Os05g0135800 (Os05g0135800 protein), Oryza sativa

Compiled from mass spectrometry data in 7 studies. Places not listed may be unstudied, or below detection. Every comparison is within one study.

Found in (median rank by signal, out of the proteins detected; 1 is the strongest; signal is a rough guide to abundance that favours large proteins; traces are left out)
• shoot (Oryza sativa with Rhizoctonia solani) | #800 of 4300 (1 study)
• leaf | #1100 of 7700 (4 studies, 360 to 3400)
• seedling | #810 of 4200 (1 study)
• shoot | #850 of 4300 (1 study)
• seed | #1500 of 6000 (1 study)

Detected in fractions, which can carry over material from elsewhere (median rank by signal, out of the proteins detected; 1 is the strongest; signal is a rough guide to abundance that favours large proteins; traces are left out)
• etiolated seedling, plasma membrane | #36 of 1500 (1 study)
• leaf, plasma membrane | #72 of 2000 (1 study)
• shoot, extracellular vesicles (Oryza sativa with Rhizoctonia solani) | #100 of 3300 (1 study)
• shoot, extracellular vesicles | #130 of 3900 (1 study)
• leaf sheath, plasma membrane | #95 of 1900 (1 study)

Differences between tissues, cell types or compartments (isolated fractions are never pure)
• Oryza sativa | seed vs leaf | 4.2-fold lower (n=3)